Pseudomonas aeruginosa PA3332 – Uncharacterized PhzA/B-like protein PA3332 [Q9HYR3]

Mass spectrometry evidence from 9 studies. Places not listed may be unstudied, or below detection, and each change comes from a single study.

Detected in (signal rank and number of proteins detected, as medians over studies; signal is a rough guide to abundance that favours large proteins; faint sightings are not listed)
  cultured cells; no. 750 of 3100 (8 studies, middle half 210 to 940)
  cultured cells (Pseudomonas aeruginosa with Pseudomonas phage phiKZ); no. 2200 of 3300 (1 study)

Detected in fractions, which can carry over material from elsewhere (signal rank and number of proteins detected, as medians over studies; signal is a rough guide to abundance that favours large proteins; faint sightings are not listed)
  cultured cells, membranes; no. 400 of 3600 (1 study)

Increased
  10 µM D3 vs DMSO, in Pseudomonas aeruginosa PAO1 cells: 1.6× (n=4)

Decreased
  oxaborole-resistant mutant 5 vs wild type, in Pseudomonas aeruginosa cultured in LB medium to early stationary phase: 2.3× (n=4)
  oxaborole-resistant mutant 7 vs wild type, in Pseudomonas aeruginosa cultured in LB medium to early stationary phase: 2.3× (n=4)
  oxaborole-resistant mutant 10 vs wild type, in Pseudomonas aeruginosa cultured in LB medium to early stationary phase: 3.6× (n=4)
  oxaborole-resistant mutant 11 vs wild type, in Pseudomonas aeruginosa cultured in LB medium to early stationary phase: 6.4× (n=4)